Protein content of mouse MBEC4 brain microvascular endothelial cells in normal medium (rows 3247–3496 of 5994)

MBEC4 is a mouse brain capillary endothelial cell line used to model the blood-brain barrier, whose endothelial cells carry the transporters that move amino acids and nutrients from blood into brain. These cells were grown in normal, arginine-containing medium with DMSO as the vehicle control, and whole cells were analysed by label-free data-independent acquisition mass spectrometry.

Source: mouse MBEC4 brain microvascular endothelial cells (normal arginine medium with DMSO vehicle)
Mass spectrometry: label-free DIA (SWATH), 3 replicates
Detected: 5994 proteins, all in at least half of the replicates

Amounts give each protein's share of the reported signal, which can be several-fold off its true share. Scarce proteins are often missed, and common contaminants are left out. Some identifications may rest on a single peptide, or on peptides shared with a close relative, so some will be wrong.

3247. Jmy (Junction-mediating and -regulatory protein) [Q9QXM1]; 36 ppm
3248. Luzp1 (Leucine zipper protein 1) [Q8R4U7]; 36 ppm
3249. Supv3l1 (ATP-dependent RNA helicase SUPV3L1, mitochondrial) [Q80YD1]; 36 ppm
3250. Mdn1 (Midasin) [J3QMC5]; 36 ppm
3251. Fryl (FRY like transcription coactivator) [F8VQ05]; 36 ppm
3252. Nsrp1 (Nuclear speckle splicing regulatory protein 1) [Q5NCR9]; 36 ppm
3253. Fignl1 (Fidgetin-like protein 1) [Q8BPY9]; 36 ppm
3254. Vkorc1l1 (Vitamin K epoxide reductase complex subunit 1-like protein 1) [Q6TEK5]; 36 ppm
3255. Ncapd3 (Condensin-2 complex subunit D3) [Q6ZQK0]; 36 ppm
3256. Uhrf2 (E3 ubiquitin-protein ligase UHRF2) [Q7TMI3]; 36 ppm
3257. Ascc3 (Activating signal cointegrator 1 complex subunit 3) [E9PZJ8]; 36 ppm
3258. Zfp91 (E3 ubiquitin-protein ligase ZFP91) [Q62511]; 36 ppm
3259. Tesl1 (Testin) [B1AXB9]; 36 ppm
3260. Gfer (FAD-linked sulfhydryl oxidase ALR) [P56213]; 36 ppm
3261. Wdr11 (WD repeat-containing protein 11) [Q8K1X1]; 36 ppm
3262. Chtf18 (Chromosome transmission fidelity protein 18 homolog) [Q8BIW9]; 36 ppm
3263. Mia2 (Melanoma inhibitory activity protein 2) [Q91ZV0]; 36 ppm
3264. Gatad2a (Transcriptional repressor p66 alpha) [Q8CHY6]; 36 ppm
3265. Jpt1 (Jupiter microtubule associated homolog 1) [P97825]; 36 ppm
3266. Prkcg/Prkca (Protein kinase C gamma type) [P63318]; 36 ppm
3267. Ascc1 (Activating signal cointegrator 1 complex subunit 1) [Q9D8Z1]; 36 ppm
3268. Acp2 (Lysosomal acid phosphatase) [P24638]; 36 ppm
3269. Pole (DNA polymerase epsilon catalytic subunit A) [Q9WVF7]; 36 ppm
3270. Sorbs3 (Vinexin) [Q9R1Z8]; 36 ppm
3271. Zfp384 (Zinc finger protein 384) [E9Q1A5]; 36 ppm
3272. Fyn (Tyrosine-protein kinase Fyn) [P39688]; 36 ppm
3273. Mrpl3 (Large ribosomal subunit protein uL3m) [Q99N95]; 36 ppm
3274. Pex39 (Peroxisomal biogenesis factor 39) [Q9D727]; 35 ppm
3275. Cux1 (Homeobox protein cut-like 1) [P53564]; 35 ppm
3276. Nmt2 (Glycylpeptide N-tetradecanoyltransferase 2) [O70311]; 35 ppm
3277. Eogt (EGF domain-specific O-linked N-acetylglucosamine transferase) [Q8BYW9]; 35 ppm
3278. Phip (PH-interacting protein) [Q8VDD9]; 35 ppm
3279. Pam16 (Mitochondrial import inner membrane translocase subunit TIM16) [Q9CQV1]; 35 ppm
3280. Spns1 (Protein spinster homolog 1) [Q8R0G7]; 35 ppm
3281. Dcaf8 (DDB1- and CUL4-associated factor 8) [Q8N7N5]; 35 ppm
3282. Hyi (Putative hydroxypyruvate isomerase) [Q8R1F5]; 35 ppm
3283. Acad8 (Isobutyryl-CoA dehydrogenase, mitochondrial) [Q9D7B6]; 35 ppm
3284. Dera (Deoxyribose-phosphate aldolase) [Q91YP3]; 35 ppm
3285. Slc27a4 (Long-chain fatty acid transport protein 4) [Q91VE0]; 35 ppm
3286. Stat1 (Signal transducer and activator of transcription 1) [P42225]; 35 ppm
3287. Zc3h7b (Zinc finger CCCH type containing 7B) [F8VPP8]; 35 ppm
3288. R3hdm4 (R3H domain-containing protein 4) [Q4VBF2]; 35 ppm
3289. Fam98a (Protein FAM98A) [Q3TJZ6]; 35 ppm
3290. Mrrf (Ribosome-recycling factor, mitochondrial) [Q9D6S7]; 35 ppm
3291. Znf326 (DBIRD complex subunit ZNF326) [O88291]; 35 ppm
3292. Nemp1 (Nuclear envelope integral membrane protein 1) [Q6ZQE4]; 35 ppm
3293. Aldh6a1 (Methylmalonate-semialdehyde/malonate-semialdehyde dehydrogenase [acylating], mitochondrial) [Q9EQ20]; 35 ppm
3294. Haus7 (HAUS augmin-like complex subunit 7) [Q8BKT8]; 35 ppm
3295. Mbd2 (Methyl-CpG-binding domain protein 2) [Q9Z2E1]; 35 ppm
3296. Ppt1 (Palmitoyl-protein thioesterase 1) [O88531]; 35 ppm
3297. Mmgt1 (ER membrane protein complex subunit 5) [Q8K273]; 35 ppm
3298. Prkcq/Prkcd (Protein kinase C theta type) [Q02111]; 35 ppm
3299. Nop10 (H/ACA ribonucleoprotein complex subunit 3) [Q9CQS2]; 35 ppm
3300. Dtl (Denticleless protein homolog) [Q3TLR7]; 35 ppm
3301. Lztfl1 (Leucine zipper transcription factor-like protein 1) [Q9JHQ5]; 35 ppm
3302. Exoc2 (Exocyst complex component 2) [Q9D4H1]; 35 ppm
3303. Mrpl41 (Large ribosomal subunit protein mL41) [Q9CQN7]; 35 ppm
3304. Pecr (Peroxisomal trans-2-enoyl-CoA reductase) [Q99MZ7]; 35 ppm
3305. Tmed4 (Transmembrane emp24 domain-containing protein 4) [Q8R1V4]; 35 ppm
3306. Wiz (Protein Wiz) [O88286]; 35 ppm
3307. Hspa13 (Heat shock 70 kDa protein 13) [Q8BM72]; 35 ppm
3308. Ppil3 (Peptidyl-prolyl cis-trans isomerase-like 3) [Q9D6L8]; 35 ppm
3309. Oxr1 (Oxidation resistance protein 1) [Q4KMM3]; 35 ppm
3310. Fam83a (Protein FAM83A) [Q8K2P2]; 35 ppm
3311. Coa6 (Cytochrome c oxidase assembly factor 6 homolog) [Q8BGD8]; 35 ppm
3312. Mad1l1 (Mitotic spindle assembly checkpoint protein MAD1) [Q9WTX8]; 35 ppm
3313. Ccdc50 (Coiled-coil domain-containing protein 50) [Q810U5]; 35 ppm
3314. Noc4l (Nucleolar complex protein 4 homolog) [Q8BHY2]; 35 ppm
3315. Ccnb1 (G2/mitotic-specific cyclin-B1) [P24860]; 35 ppm
3316. Ccz1 (Vacuolar fusion protein CCZ1 homolog) [Q8C1Y8]; 35 ppm
3317. Ubr1 (E3 ubiquitin-protein ligase UBR1) [O70481]; 35 ppm
3318. Aarsd1 (Alanyl-tRNA editing protein Aarsd1) [Q3THG9]; 34 ppm
3319. Nacc1 (Nucleus accumbens-associated protein 1) [Q7TSZ8]; 34 ppm
3320. Yipf4 (Protein YIPF4) [Q8C407]; 34 ppm
3321. Chchd6 (MICOS complex subunit Mic25) [Q91VN4]; 34 ppm
3322. Yrdc (Threonylcarbamoyl-AMP synthase) [Q3U5F4]; 34 ppm
3323. Phf10 (PHD finger protein 10) [Q9D8M7]; 34 ppm
3324. Patl1 (Protein PAT1 homolog 1) [Q3TC46]; 34 ppm
3325. Tssc4 (U5 small nuclear ribonucleoprotein TSSC4) [Q9JHE7]; 34 ppm
3326. Chka (Choline kinase alpha) [O54804]; 34 ppm
3327. Abr (Active breakpoint cluster region-related protein) [Q5SSL4]; 34 ppm
3328. Casp2 (Caspase-2) [P29594]; 34 ppm
3329. Gtf2a1 (Transcription initiation factor IIA subunit 1) [Q99PM3]; 34 ppm
3330. Ints9 (Integrator complex subunit 9) [Q8K114]; 34 ppm
3331. Ncapg2 (Condensin-2 complex subunit G2) [Q6DFV1]; 34 ppm
3332. Chuk (Inhibitor of nuclear factor kappa-B kinase subunit alpha) [Q60680]; 34 ppm
3333. Mrps2 (Small ribosomal subunit protein uS2m) [Q924T2]; 34 ppm
3334. Kifc5b (Kinesin-like protein) [E9PUA5]; 34 ppm
3335. Edc3 (Enhancer of mRNA-decapping protein 3) [Q8K2D3]; 34 ppm
3336. Gla (Alpha-galactosidase A) [P51569]; 34 ppm
3337. Dclk1 (Serine/threonine-protein kinase DCLK1) [Q9JLM8]; 34 ppm
3338. Plpp1 (Phospholipid phosphatase 1) [Q61469]; 34 ppm
3339. Ap1s1/Ap1s2/Ap1s3 (AP-1 complex subunit sigma-1A) [P61967]; 34 ppm
3340. Rprd2 (Regulation of nuclear pre-mRNA domain-containing protein 2) [Q6NXI6]; 34 ppm
3341. Kat7 (Histone acetyltransferase KAT7) [Q5SVQ0]; 34 ppm
3342. Acbd6 (Acyl-CoA-binding domain-containing protein 6) [Q9D061]; 34 ppm
3343. Dnajc24 (DnaJ homolog subfamily C member 24) [Q91ZF0]; 34 ppm
3344. Mta1 (Metastasis-associated protein MTA1) [Q8K4B0]; 34 ppm
3345. Mrpl28 (Large ribosomal subunit protein bL28m) [Q9D1B9]; 34 ppm
3346. Zc3h14 (Zinc finger CCCH domain-containing protein 14) [Q8BJ05]; 34 ppm
3347. Xrn1 (5'-3' exoribonuclease 1) [P97789]; 34 ppm
3348. Rrp7a (Ribosomal RNA-processing protein 7 homolog A) [Q9D1C9]; 34 ppm
3349. Rbm6 (RNA binding motif protein 6) [S4R1W5]; 34 ppm
3350. Rimoc1 (RAB7A-interacting MON1-CCZ1 complex subunit 1) [Q8BR90]; 34 ppm
3351. Trip12 (E3 ubiquitin-protein ligase TRIP12) [G5E870]; 34 ppm
3352. Mrpl39 (Large ribosomal subunit protein mL39) [Q9JKF7]; 34 ppm
3353. Ppp3r1 (Calcineurin subunit B type 1) [Q63810]; 34 ppm
3354. Pole4 (DNA polymerase epsilon subunit 4) [Q9CQ36]; 34 ppm
3355. Ak4 (Adenylate kinase 4, mitochondrial) [Q9WUR9]; 34 ppm
3356. Slc9a6 (Sodium/hydrogen exchanger 6) [A1L3P4]; 34 ppm
3357. Tars2 (Threonine--tRNA ligase, mitochondrial) [Q3UQ84]; 34 ppm
3358. Rps6kb2 (Ribosomal protein S6 kinase beta-2) [Q9Z1M4]; 34 ppm
3359. Zmym4 (Zinc finger MYM-type protein 4) [A2A791]; 34 ppm
3360. Knop1 (Lysine-rich nucleolar protein 1) [Q9Z2Q2]; 34 ppm
3361. Dbr1 (Lariat debranching enzyme) [Q923B1]; 34 ppm
3362. Dtd2 (D-aminoacyl-tRNA deacylase 2) [Q8BHA3]; 34 ppm
3363. Pgs1 (CDP-diacylglycerol--glycerol-3-phosphate 3-phosphatidyltransferase, mitochondrial) [Q8BHF7]; 34 ppm
3364. Nsmce3 (Non-structural maintenance of chromosomes element 3 homolog) [Q9CPR8]; 34 ppm
3365. Abraxas2 (BRISC complex subunit Abraxas 2) [Q3TCJ1]; 34 ppm
3366. Slc11a2 (Natural resistance-associated macrophage protein 2) [P49282]; 34 ppm
3367. Clasp2 (CLIP-associating protein 2) [Q8BRT1]; 34 ppm
3368. Hmgcl (Hydroxymethylglutaryl-CoA lyase, mitochondrial) [P38060]; 34 ppm
3369. Sdf2 (Stromal cell-derived factor 2) [Q9DCT5]; 34 ppm
3370. Slc15a4 (Solute carrier family 15 member 4) [Q91W98]; 34 ppm
3371. Srgap1/Srgap2 (SLIT-ROBO Rho GTPase-activating protein 1) [Q91Z69]; 34 ppm
3372. Sel1l (Protein sel-1 homolog 1) [Q9Z2G6]; 34 ppm
3373. Cmc2 (COX assembly mitochondrial protein 2 homolog) [Q8K199]; 33 ppm
3374. Rsf1 (Remodeling and spacing factor 1) [E9PWW9]; 33 ppm
3375. Thoc5 (THO complex subunit 5 homolog) [Q8BKT7]; 33 ppm
3376. Las1l (Ribosomal biogenesis protein LAS1L) [A2BE28]; 33 ppm
3377. Pdxp (Chronophin) [P60487]; 33 ppm
3378. Ankrd33b (Ankyrin repeat domain-containing protein 33B) [Q3U0L2]; 33 ppm
3379. Arfgef1/Arfgef2 (Brefeldin A-inhibited guanine nucleotide-exchange protein 1) [G3X9K3]; 33 ppm
3380. Akap9 (A-kinase anchor protein 9) [Q70FJ1]; 33 ppm
3381. Esf1 (ESF1 homolog) [Q3V1V3]; 33 ppm
3382. Stx4 (Syntaxin-4) [P70452]; 33 ppm
3383. Rad18 (E3 ubiquitin-protein ligase RAD18) [Q9QXK2]; 33 ppm
3384. Rrp8 (Ribosomal RNA-processing protein 8) [Q9DB85]; 33 ppm
3385. Pde6d (Retinal rod rhodopsin-sensitive cGMP 3',5'-cyclic phosphodiesterase subunit delta) [O55057]; 33 ppm
3386. Shc1 (SHC-transforming protein 1) [P98083]; 33 ppm
3387. Top3b (DNA topoisomerase 3-beta-1) [Q9Z321]; 33 ppm
3388. Mtmr6 (Phosphatidylinositol-3,5-bisphosphate 3-phosphatase MTMR6) [Q8VE11]; 33 ppm
3389. Ralbp1 (RalA-binding protein 1) [Q62172]; 33 ppm
3390. Galnt7 (N-acetylgalactosaminyltransferase 7) [Q80VA0]; 33 ppm
3391. Smarcc1 (SWI/SNF complex subunit SMARCC1) [P97496]; 33 ppm
3392. Degs1 (Sphingolipid delta(4)-desaturase DES1) [O09005]; 33 ppm
3393. Afap1 (Actin filament-associated protein 1) [Q80YS6]; 33 ppm
3394. Tktl1 (Transketolase-like protein 1) [Q99MX0]; 33 ppm
3395. Kdm1a (Lysine-specific histone demethylase 1A) [Q6ZQ88]; 33 ppm
3396. Ikbkb (Inhibitor of nuclear factor kappa-B kinase subunit beta) [O88351]; 33 ppm
3397. Eef1akmt1 (EEF1A lysine methyltransferase 1) [Q9CY45]; 33 ppm
3398. Tubgcp4 (Gamma-tubulin complex component 4) [Q9D4F8]; 33 ppm
3399. Pcbp3 (Poly(rC)-binding protein 3) [P57722]; 33 ppm
3400. Tma16 (Translation machinery-associated protein 16) [Q9CR02]; 33 ppm
3401. Cdt1 (DNA replication factor Cdt1) [Q8R4E9]; 33 ppm
3402. Marchf5 (E3 ubiquitin-protein ligase MARCHF5) [Q3KNM2]; 33 ppm
3403. Cyld (Ubiquitin carboxyl-terminal hydrolase CYLD) [Q80TQ2]; 33 ppm
3404. Helb (DNA helicase B) [Q6NVF4]; 33 ppm
3405. Nr3c1 (Glucocorticoid receptor) [P06537]; 33 ppm
3406. Reep6 (Receptor expression-enhancing protein 6) [Q9JM62]; 33 ppm
3407. Ppm1a (Protein phosphatase 1A) [P49443]; 33 ppm
3408. Mrpl22 (Large ribosomal subunit protein uL22m) [Q8BU88]; 33 ppm
3409. Atg4b (Cysteine protease ATG4B) [Q8BGE6]; 33 ppm
3410. Osbpl2 (Oxysterol-binding protein-related protein 2) [Q8BX94]; 33 ppm
3411. Ppp4r3b (Serine/threonine-protein phosphatase 4 regulatory subunit 3B) [Q922R5]; 33 ppm
3412. Polr1a (DNA-directed RNA polymerase I subunit RPA1) [O35134]; 33 ppm
3413. Wwp2 (NEDD4-like E3 ubiquitin-protein ligase WWP2) [Q9DBH0]; 33 ppm
3414. Tmem161a (Transmembrane protein 161A) [Q8VCA6]; 33 ppm
3415. Celf2 (CUGBP Elav-like family member 2) [Q9Z0H4]; 33 ppm
3416. Ep300 (Histone acetyltransferase p300) [B2RWS6]; 33 ppm
3417. Arl5a/Arl5c/Arl5b (ADP-ribosylation factor-like protein 5A) [Q80ZU0]; 33 ppm
3418. Arhgef18 (Rho guanine nucleotide exchange factor 18) [Q6P9R4]; 33 ppm
3419. Ampd3 (AMP deaminase 3) [O08739]; 33 ppm
3420. Anapc10 (Anaphase-promoting complex subunit 10) [Q8K2H6]; 33 ppm
3421. Ano10 (Anoctamin-10) [Q8BH79]; 33 ppm
3422. Gmeb2 (Glucocorticoid modulatory element-binding protein 2) [P58929]; 33 ppm
3423. Focad (Focadhesin) [A2AKG8]; 33 ppm
3424. Bnip3l (BCL2/adenovirus E1B 19 kDa protein-interacting protein 3-like) [Q9Z2F7]; 33 ppm
3425. Exosc10 (Exosome complex component 10) [P56960]; 33 ppm
3426. Cog7 (Conserved oligomeric Golgi complex subunit 7) [Q3UM29]; 33 ppm
3427. Vps72 (Vacuolar protein sorting-associated protein 72 homolog) [Q62481]; 33 ppm
3428. Cct6b (T-complex protein 1 subunit zeta-2) [Q61390]; 33 ppm, detected in 2 of 3
3429. Atp1a4 (Sodium/potassium-transporting ATPase subunit alpha-4) [Q9WV27]; 33 ppm
3430. Thg1l (Probable tRNA(His) guanylyltransferase) [Q9CY52]; 33 ppm
3431. Mrps26 (Small ribosomal subunit protein mS26) [Q80ZS3]; 33 ppm
3432. Tmem209 (Transmembrane protein 209) [Q8BRG8]; 33 ppm
3433. Safb2 (Scaffold attachment factor B2) [Q80YR5]; 33 ppm
3434. Mrpl57 (Large ribosomal subunit protein mL63) [Q9CQF8]; 32 ppm
3435. Lgalsl (Galectin-related protein) [Q8VED9]; 32 ppm
3436. Dda1 (DET1- and DDB1-associated protein 1) [Q9D9Z5]; 32 ppm
3437. Tars3 (Threonine--tRNA ligase 2, cytoplasmic) [Q8BLY2]; 32 ppm
3438. Ranbp9 (Ran-binding protein 9) [P69566]; 32 ppm
3439. Maip1 (m-AAA protease-interacting protein 1, mitochondrial) [Q8BHE8]; 32 ppm
3440. Pard3 (Partitioning defective 3 homolog) [Q99NH2]; 32 ppm
3441. Nudt3 (Diphosphoinositol polyphosphate phosphohydrolase 1) [Q9JI46]; 32 ppm
3442. DSCC1 (Sister chromatid cohesion protein DCC1) [Q14AI0]; 32 ppm
3443. Yipf3 (Protein YIPF3) [Q3UDR8]; 32 ppm
3444. Sap130 (Histone deacetylase complex subunit SAP130) [Q8BIH0]; 32 ppm
3445. Anapc1 (Anaphase-promoting complex subunit 1) [P53995]; 32 ppm
3446. Rasa1 (RAS p21 protein activator 1) [E9PYG6]; 32 ppm
3447. Prr12 (Proline-rich protein 12) [E9PYL2]; 32 ppm
3448. Selenof (Selenoprotein F) [Q9ERR7]; 32 ppm
3449. Enah (Protein enabled homolog) [Q03173]; 32 ppm
3450. Stx17 (Syntaxin-17) [Q9D0I4]; 32 ppm
3451. Pex5 (Peroxisomal targeting signal 1 receptor) [O09012]; 32 ppm
3452. Nfix (Nuclear factor 1 X-type) [P70257]; 32 ppm
3453. Vps36 (Vacuolar protein-sorting-associated protein 36) [Q91XD6]; 32 ppm
3454. Qtrt2 (Queuine tRNA-ribosyltransferase accessory subunit 2) [B8ZXI1]; 32 ppm
3455. Dpy19l1 (Protein C-mannosyl-transferase DPY19L1) [A6X919]; 32 ppm
3456. Mtor (Serine/threonine-protein kinase mTOR) [Q9JLN9]; 32 ppm
3457. Bphl (Serine hydrolase BPHL) [Q8R164]; 32 ppm
3458. Haus4 (HAUS augmin-like complex subunit 4) [Q8BFT2]; 32 ppm
3459. Rhot2 (Mitochondrial Rho GTPase 2) [Q8JZN7]; 32 ppm
3460. Katnb1 (Katanin p80 WD40 repeat-containing subunit B1) [Q8BG40]; 32 ppm
3461. Vma12 (Vacuolar ATPase assembly protein VMA12) [Q5SYH2]; 32 ppm
3462. Etv6 (Transcription factor ETV6) [P97360]; 32 ppm
3463. Rab4b (Ras-related protein Rab-4B) [Q91ZR1]; 32 ppm
3464. Afg3l1 (Mitochondrial inner membrane m-AAA protease component AFG3L1) [Q920A7]; 32 ppm
3465. Mindy3 (Ubiquitin carboxyl-terminal hydrolase MINDY-3) [Q9CV28]; 32 ppm
3466. Rnf40 (E3 ubiquitin-protein ligase BRE1B) [Q3U319]; 32 ppm
3467. Xrcc4 (DNA repair protein XRCC4) [Q924T3]; 32 ppm
3468. Prc1 (Protein regulator of cytokinesis 1) [Q99K43]; 32 ppm
3469. Ndufv3 (NADH dehydrogenase [ubiquinone] flavoprotein 3, mitochondrial) [Q8BK30]; 32 ppm
3470. Snf8 (Vacuolar-sorting protein SNF8) [Q9CZ28]; 32 ppm
3471. Snx4 (Sorting nexin-4) [Q91YJ2]; 32 ppm
3472. Thoc7 (THO complex subunit 7 homolog) [Q7TMY4]; 32 ppm
3473. Itsn1 (Intersectin-1) [Q9Z0R4]; 32 ppm
3474. Tsen34 (tRNA-splicing endonuclease subunit Sen34) [Q8BMZ5]; 32 ppm
3475. Acy3 (N-acyl-aromatic-L-amino acid amidohydrolase (carboxylate-forming)) [Q91XE4]; 32 ppm
3476. Zdhhc6 (Palmitoyltransferase ZDHHC6) [Q9CPV7]; 32 ppm
3477. Mrpl32 (Large ribosomal subunit protein bL32m) [Q9DCI9]; 32 ppm
3478. Hsd17b11 (Estradiol 17-beta-dehydrogenase 11) [Q9EQ06]; 32 ppm
3479. Gpatch11 (G patch domain-containing protein 11) [Q3UFS4]; 32 ppm
3480. Fsaf1 (40S small subunit processome assembly factor 1) [Q8CIL4]; 32 ppm
3481. Sun1 (SUN domain-containing protein 1) [Q9D666]; 32 ppm
3482. Mmp14 (Matrix metalloproteinase-14) [P53690]; 32 ppm
3483. Ppp1r13l (RelA-associated inhibitor) [Q5I1X5]; 32 ppm
3484. Trmt5 (tRNA (guanine(37)-N(1))-methyltransferase) [Q9D0C4]; 32 ppm
3485. Ddx55 (ATP-dependent RNA helicase DDX55) [Q6ZPL9]; 31 ppm
3486. Ppp2r1b (Serine/threonine-protein phosphatase 2A 65 kDa regulatory subunit A beta isoform) [Q7TNP2]; 31 ppm
3487. Phf2/Phf8 (Lysine-specific demethylase PHF2) [Q9WTU0]; 31 ppm
3488. Slu7 (Pre-mRNA-splicing factor SLU7) [Q8BHJ9]; 31 ppm
3489. Cds2 (Phosphatidate cytidylyltransferase 2) [Q99L43]; 31 ppm
3490. Sympk (Symplekin) [Q80X82]; 31 ppm
3491. Tkfc (Triokinase/FMN cyclase) [Q8VC30]; 31 ppm
3492. Specc1l (Cytospin-A) [Q2KN98]; 31 ppm
3493. Med24 (Mediator of RNA polymerase II transcription subunit 24) [Q99K74]; 31 ppm
3494. Wdr4 (tRNA (guanine-N(7)-)-methyltransferase non-catalytic subunit WDR4) [Q9EP82]; 31 ppm
3495. Ptprk (Receptor-type tyrosine-protein phosphatase kappa) [P35822]; 31 ppm
3496. Ndc80 (Kinetochore protein NDC80 homolog) [Q9D0F1]; 31 ppm